Mus musculus Strip2 – Striatin-interacting proteins 2

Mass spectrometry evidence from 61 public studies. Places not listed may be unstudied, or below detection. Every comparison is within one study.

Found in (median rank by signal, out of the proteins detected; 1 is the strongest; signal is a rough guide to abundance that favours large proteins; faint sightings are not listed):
* nucleus accumbens  #1800 of 5400 (1 study)
* striatum  #2100 of 5700 (7 studies, 1400 to 4200)
* cerebral cortex  #2700 of 7900 (2 studies, 2200 to 3200)
* cardiomyocytes  #2600 of 5800 (2 studies, 2500 to 2600)
* spermatocytes  #2800 of 7000 (1 study)
* heart left ventricle  #2600 of 5000 (3 studies, 2300 to 3000)
* right ventricle  #2700 of 4800 (2 studies, 2600 to 2800)
* heart  #2700 of 4900 (9 studies, middle half 2600 to 3400)
* left ventricle  #2700 of 4800 (3 studies, 2400 to 3800)
* brain endothelial cells  #3400 of 7200 (1 study)
* brain  #3400 of 6800 (12 studies, middle half 3100 to 4200)
* cerebellum  #3500 of 6600 (5 studies, 1400 to 3900)
* calvaria  #3000 of 4600 (1 study)
* cardiac outflow tract  #3600 of 6200 (1 study)
* muscle stem cells  #3900 of 6900 (1 study)
* midbrain  #3400 of 5100 (1 study)
* hippocampus  #4200 of 7000 (6 studies, 2500 to 4600)
* primary neurons  #4900 of 9200 (1 study)
* round spermatids  #4300 of 7000 (1 study)
* testis  #5200 of 9600 (2 studies, 4500 to 5800)
* thalamus  #5700 of 8800 (1 study)
* cortical neurons  #5700 of 8600 (1 study)
* liver  #6900 of 11000 (1 study)
* kidney  #6900 of 11000 (1 study)

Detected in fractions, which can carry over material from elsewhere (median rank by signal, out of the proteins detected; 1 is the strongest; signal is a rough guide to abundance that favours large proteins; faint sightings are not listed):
* heart left ventricle, soluble fraction  #1400 of 5500 (1 study)
* striatum, synaptosomes  #2100 of 7800 (1 study)

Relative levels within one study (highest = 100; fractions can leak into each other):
* cerebellum 100, hippocampus 67, cerebral cortex 49
* brain 100, liver 27, kidney 27
* cerebellum 100, olfactory bulb 86, frontal cortex 70, striatum 61, down to tectum 37

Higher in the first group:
* brain of C57BL/6J mice; 4 weeks vs 1 week of age: 2.2-fold (n=9)
* EpCAM+ colonic epithelial cells sorted from distal colon of C57BL/6 mice; CRM12 C. rodentium-attached cells (6 dpi) vs uninfected: 1.4-fold (n=3)
* sorted male germ cells from mouse testis; zygotene vs leptotene spermatocytes: 1.7-fold (n=3)

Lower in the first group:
* sorted male germ cells from mouse testis; early pachytene vs zygotene spermatocytes: 3.1-fold (n=3)

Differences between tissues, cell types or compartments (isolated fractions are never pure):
* Mus musculus; kidney vs brain: 3.8-fold lower (n=2)
* Mus musculus; liver vs brain: 3.7-fold lower (n=2)

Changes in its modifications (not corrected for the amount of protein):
* S328 phosphorylation (Q8C9H6): hearts of 15-week-old male FVB mice; ErbB2 knock-in with ERRα knockout vs wild type: quantified only in Wild type (n=5)
* S339 phosphorylation (Q8C9H6): hippocampus of adult male C57BL/6N mice; pilocarpine-induced status epilepticus vs mock treatment, both 4 h after, diazepam given to both: 1.3-fold lower (n=4)
* S798 phosphorylation (Q8C9H6): mouse 3T3-L1 adipocytes differentiated in culture; insulin (100 nM, 10 min) vs no insulin, in control cells: 1.8-fold higher (n=6)